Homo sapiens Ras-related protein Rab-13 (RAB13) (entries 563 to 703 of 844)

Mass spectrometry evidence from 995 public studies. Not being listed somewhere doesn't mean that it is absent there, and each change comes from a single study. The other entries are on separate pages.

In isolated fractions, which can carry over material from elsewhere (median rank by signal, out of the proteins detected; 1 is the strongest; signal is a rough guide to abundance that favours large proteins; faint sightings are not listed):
induced pluripotent stem cells, mitochondria-enriched membranes; #100 of 3300 (1 study)
IGR37 cells, insoluble secretome fraction; #48 of 420 (1 study)
A549 cells, early endosomes (Homo sapiens with Influenza A virus); #220 of 7400 (1 study)
A549 cells, late endosomes (Homo sapiens with Influenza A virus); #310 of 7200 (1 study)
SHEP21N cells, membranes; #250 of 3200 (1 study)
nasal epithelial cells, mucus; #290 of 4000 (1 study)
NCCIT cells, membranes; #280 of 3400 (1 study)
HEK293T cells, lysosomes; #260 of 2700 (1 study)
THP-1 macrophages, lipid droplets; #200 of 1600 (1 study)
bronchial epithelial cells, mucus; #320 of 4000 (1 study)
ARPE-19 cells, early endosomes; #260 of 2600 (1 study)
HEK293T cells, SEC61b-positive ER membrane vesicles; #220 of 1700 (1 study)
engineered vascular tissue, ECM-enriched extract (guanidine); #520 of 7800 (1 study)
seminal plasma, extracellular vesicles; #290 of 2200 (1 study)
ARPE-19 cells, late endosomes; #310 of 2400 (1 study)
HEK293T cells, REEP5-positive ER membrane vesicles; #390 of 3700 (1 study)
T cells, extracellular vesicles; #160 of 560 (1 study)
ARPE-19 cells, extracellular vesicles; #280 of 1700 (1 study)
urine, extracellular vesicles; #280 of 1700 (3 studies, 130 to 580)
trophectoderm stem cells, extracellular vesicles; #330 of 2300 (1 study)
MDA-MB-231 cells, extracellular vesicles; #270 of 1500 (2 studies, 170 to 370)
PANC-1 cells, extracellular vesicles; #360 of 2500 (1 study)
MRC-5 cells, membranes; #390 of 2800 (1 study)
cardiac progenitor cells, extracellular vesicles; #250 of 1100 (2 studies, 170 to 330)
blood plasma, extracellular vesicles; #230 of 930 (1 study)
SH-SY5Y cells, plasma membrane; #520 of 4600 (1 study)
NLF cells, plasma membrane; #500 of 4300 (1 study)
PC-3 cells, extracellular vesicles; #250 of 1000 (1 study)
kidney organoids, extracellular matrix; #480 of 3500 (1 study)
iPSC-derived astrocytes, extracellular vesicles; #500 of 3600 (1 study)
fibroblasts, mitochondria-enriched membranes; #460 of 3100 (1 study)
K562 cells, lysosomal insoluble fraction; #500 of 3600 (1 study)
pancreatic stellate cells, cell surface; #360 of 1800 (1 study)
LAPC-4 cells, extracellular vesicles; #640 of 5600 (1 study)
monocyte-derived macrophages, cell surface; #260 of 890 (1 study)
NBL-S cells, plasma membrane; #610 of 4800 (1 study)
IMR-90 cells, insoluble fraction; #760 of 7300 (1 study)
iPSC-derived astrocytes, extracellular vesicles (Homo sapiens with JC polyomavirus); #530 of 3600 (1 study)
HEK293F cells, microsomes; #540 of 3500 (1 study)
OMM2.5 cells, extracellular vesicles; #370 of 1600 (1 study)
engineered vascular tissue, soluble extract; #850 of 8100 (1 study)
OVCAR-8 cells, cell surface; #340 of 1300 (1 study)
SK-OV-3 cells, extracellular vesicles; #340 of 1200 (1 study)
MCF10A cells, extracellular vesicles; #450 of 2100 (1 study)
K562 cells, lysosomes; #600 of 3700 (1 study)
Kelly cells, plasma membrane; #580 of 3400 (1 study)
glioblastoma cells, mitochondria-associated membranes; #870 of 7500 (1 study)
virions (Human betaherpesvirus 5 with Homo sapiens); #430 of 1800 (1 study)
MOLM-14 cells, extracellular vesicles; #550 of 2800 (1 study)
myoblasts, membranes; #580 of 3000 (1 study)
IMR-5 cells, plasma membrane; #750 of 4500 (1 study)
brain microvascular endothelial cells, extracellular vesicles; #440 of 1500 (1 study)
HEK293T cells, mitochondria; #620 of 2900 (1 study)
HEK293T cells, extracellular vesicles; #650 of 3100 (2 studies, 610 to 700)
HEK293 cells, mitochondria; #980 of 7000 (2 studies, 960 to 1000)
SK-N-AS cells, plasma membrane; #780 of 4400 (1 study)
amniotic fluid, extracellular vesicles; #760 of 4100 (2 studies, 440 to 1100)
liver, microsomes; #740 of 3800 (1 study)
iPSC-derived cardiac fibroblast matrix, decellularized extracellular matrix; #920 of 5700 (1 study)
DOK cells, migrasomes; #590 of 2300 (1 study)
NB-EBC1 cells, plasma membrane; #880 of 5000 (1 study)
metastatic melanoma tissue, extracellular vesicles; #980 of 6000 (1 study)
U2OS cells, mitochondria-enriched membranes; #800 of 3900 (1 study)
IMR-90 cells, soluble fraction; #1100 of 7100 (1 study)
HEK293T cells, microsomes; #1100 of 6400 (1 study)
neuroblastoma xenograft, plasma membrane; #900 of 4400 (1 study)
HCT116 cells, membranes; #900 of 3800 (1 study)
ascites, extracellular vesicles; #800 of 2900 (1 study)
HAP1 cells, mitochondria; #790 of 2700 (1 study)
SH-SY5Y cells, mitochondria; #820 of 3000 (1 study)
rhabdomyosarcoma cells, membranes; #1000 of 4500 (1 study)
SK-N-BE(2)-C cells, plasma membrane; #1100 of 4900 (1 study)
BEAS-2B cells, nucleus; #930 of 3600 (1 study)
foreskin fibroblasts, cytoplasm; #1200 of 5900 (1 study)
U2OS cells, mitochondrial membranes; #950 of 3600 (1 study)
PC-3 cells, membranes; #1100 of 4600 (1 study)
fibroblasts, organelles; #1300 of 6700 (1 study)
BEAS-2B cells, cytoplasm; #1000 of 3800 (1 study)
fibroblasts, organelles (Homo sapiens with Murine respirovirus); #1400 of 6700 (1 study)
HEK293F cells, cytoplasm; #1600 of 5700 (1 study)

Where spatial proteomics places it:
plasma membrane; MRC-5 cells, fibroblasts, U2OS cells, HEK293 cells, SGBS preadipocytes, CFBE41o- cells, A549 cells
cytoplasm; MRC-5 cells, fibroblasts

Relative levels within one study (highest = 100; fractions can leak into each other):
central nervous system cancer cell lines 100, pleura cancer cell lines 68, endometrium cancer cell lines 65, thyroid cancer cells 62, down to haematopoietic and lymphoid cancer cell lines 16
RERF-LC-KJ cells 100, ABC-1 cells 24, PC-3 cells 11
HCC70 cells 100, HCC1569 cells 96, SK-BR-3 cells 83, LCC2 cells 78, down to HCC1187 cells 35
HCC2157 cells 100, MDA-MB-453 cells 92, SUM185PE cells 64, BT-549 cells 58, down to HCC1937 cells 42
hepatic stellate cells 100, liver sinusoidal endothelial cells 67, hepatocytes 63, Kupffer cells 6
induced pluripotent stem cells 100, RKO cells 89, HT-29 cells 40
embryonic stem cells 100, foreskin fibroblasts 67, embryoid bodies 57
embryonic stem cells 100, foreskin fibroblasts 70, embryoid bodies 57
G-361 cells 100, SH-4 cells 92, RPMI-7951 cells 78, SK-MEL-3 cells 60, down to SK-MEL-1 cells 25
SUP-B15 cells 100, TMD5 cells 99, SEM cells 86, NALM-16 cells 69, down to A3 cells 11
KYSE-270 cells 100, SU.86.86 cells 98, TT cells 92, COR-L24 cells 12
foreskin fibroblasts 100, embryonic stem cells 31, 2102Ep cells 12
fractions of trophectoderm stem cells: extracellular vesicles 100, nanovesicles 17, whole 9
SK-N-AS cells 100, HEK293T cells 53, CAL-33 cells 43, Jurkat cells 24
PLC/PRF/5 cells 100, HLF cells 57, HLE cells 56, SNU-387 cells 55, down to HepG2 cells 13
SK-MEL-147 cells 100, NCI-H2030 cells 72, BLM cells 71, A431 cells 62, down to K562 cells 25
AsPC-1 cells 100, Panc 10.05 cells 93, HPAC cells 77, MIA PaCa-2 cells 54, down to PANC-1 cells 42
PLC/PRF/5 cells 100, PH5CH-LTm cells 67, HLF cells 57, HLE cells 56, down to HepG2 cells 13
NCI-H1437 cells culture medium 100, NCI-H1975 cells culture medium 37, NCI-H23 cells culture medium 27
OVSAHO cells 100, KURAMOCHI cells 95, ES-2 cells 79, CaOV3 cells 49, down to A2780 cells 34
fractions of HEK293T cells: REEP5-positive ER membrane vesicles 100, microsomes 36, whole 13
fractions of HEK293T cells: SEC61b-positive ER membrane vesicles 100, microsomes 43, whole 18
fractions of MDA-MB-231 cells: motile vesicles 100, small extracellular vesicles 87, blebbisomes 61, large extracellular vesicles 46

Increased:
6 Gy irradiation (48 h) vs untreated, in PBRM1 knockout cells, in human 1BR3-hTERT immortalized fibroblasts: 1.8-fold (n=2)
22Rv1 prostate cancer cells vs benign RWPE-1 cells, both in MEM, in human 22Rv1 prostate cancer cells vs human RWPE-1 benign prostate epithelial cells: 2.7-fold (n=3)
EBV infection (4 days) vs uninfected, in primary B cells isolated from human peripheral blood and cultured: 2.1-fold (n=3)
EBV infection (7 days) vs uninfected, in primary B cells isolated from human peripheral blood and cultured: 2.2-fold (n=3)
EBV infection (14 days) vs uninfected, in primary B cells isolated from human peripheral blood and cultured: 2.4-fold (n=3)
EBV infection (28 days) vs uninfected, in primary B cells isolated from human peripheral blood and cultured: 2.2-fold (n=3)
24 h after induction vs uninduced, both DMSO vehicle, in chromatin fraction of human BLaER1 cells: 3.3-fold (n=3)
adipogenic differentiation (14 days) vs undifferentiated, in human bone marrow-derived mesenchymal stromal cells expanded in culture: 1.9-fold (n=5)
paraquat (100 µM, 24 h) vs untreated, in primary human brain microvascular endothelial cells: quantified only in paraquat (n=3)
120 days of differentiation vs undifferentiated stem cells, in human neocortex-derived neuroepithelial stem cell cultures: 1.7-fold (n=2)
neoplastic parenchyma vs histologically healthy acinar parenchyma, in microdissected parenchymal regions of pancreas from pancreatic ductal adenocarcinoma patients: 1.6-fold (n=9)
gefitinib-resistant HCC827/GR vs parental HCC827, in human HCC827 lung adenocarcinoma cells: 1.8-fold (n=3)
HNF4A DNA-binding domain deletion vs wild type, at day 9, in hepatic progenitor cells (day 9 of differentiation) derived from human embryonic stem cells: 2-fold (n=4)
miR-940 overexpression vs control pre-miR transfection, in human HT-1080 fibrosarcoma cells: 1.5-fold (n=4)
IFNγ plus LPS vs IL-4 (48 h), in macrophages differentiated from human induced pluripotent stem cells: 1.5-fold (n=3)
H1N1 (MOI 5, 48 h) vs mock infection, in human iPSC-derived (KOLF2.1J) neurons differentiated for 21 days: 1.6-fold (n=3)
chronic BRAF-inhibitor resistant vs parental, both DMSO-treated, in human K029A melanoma cells: 1.7-fold (n=3)
pitavastatin plus GGPP vs pitavastatin alone, in BRAF-inhibitor resistant cells, in human K029A melanoma cells: 1.9-fold (n=3)
PMA vs untreated, in SNORD127-inactivated cells, in human K562 cells with SNORD127 gene inactivated: 1.8-fold (n=3)
MYLIP knockdown vs non-targeting control, in lysosomes isolated by Lyso-IP from human K562 CRISPRi cells (total lysosomal extract): 1.5-fold (n=3)
imatinib-resistant ImR vs parental K562, both drug-free, in human K562 chronic myeloid leukemia cells and their imatinib-resistant derivative ImR: 1.8-fold (n=4)
LNCaP prostate cancer cells vs benign RWPE-1 cells, both in MEM, in human LNCaP prostate cancer cells vs human RWPE-1 benign prostate epithelial cells: 2-fold (n=3)
TGF-β1 (10 days) vs untreated, in human MCF10A cells: 1.5-fold (n=2)
palbociclib (7 days) vs DMSO, in serum-containing medium, in human MDA-MB-231 breast cancer cells: 1.3-fold (n=2)
wild-type CXCR4 overexpression vs control, in human MDA-MB-231 breast cancer cells: 1.9-fold (n=3)
M1 polarization (LPS + IFN-gamma) vs M2 polarization (IL-4 + IL-13), in in vitro polarized macrophages derived from blood monocytes of healthy donors: 1.8-fold (n=3)
CAF-induced MDSC vs immature dendritic cells, in monocyte-derived myeloid cells from healthy human blood donors: 2.8-fold (n=3)
48 h after enzymatic dissociation vs undissociated monolayer, in human induced pluripotent stem cell-derived retinal pigment epithelium monolayers: 1.4-fold (n=3)
retinoic acid (7 days) vs vehicle, in human SH-SY5Y neuroblastoma cells: 1.8-fold (n=3)
retinoic acid in 10% FBS for 6 days vs undifferentiated, in human SH-SY5Y neuroblastoma cells: 1.7-fold (n=3)
2 days after wounding vs 1 day after wounding, in full-thickness skin biopsies from leg wounds of healthy older adults: 1.4-fold (n=14)
7 days after wounding vs 1 day after wounding, in full-thickness skin biopsies from leg wounds of healthy older adults: 1.9-fold (n=14)
chronic vs acute stimulation at day 6, in in vitro stimulated primary human T cells: 3.2-fold (n=3)
chronic vs acute stimulation at day 8, in in vitro stimulated primary human T cells: 4.5-fold (n=3)
GPX1 shRNA knockdown vs non-targeting control shRNA, in human T-5H-FC#1 myxoid liposarcoma model cells transduced with lentiviral shRNA, grown as adherent monolayer cultures: 1.9-fold (n=3)
semantic dementia vs non-demented controls, in laser-microdissected grey matter of temporal cortex from human post-mortem brain: 1.9-fold (n=22)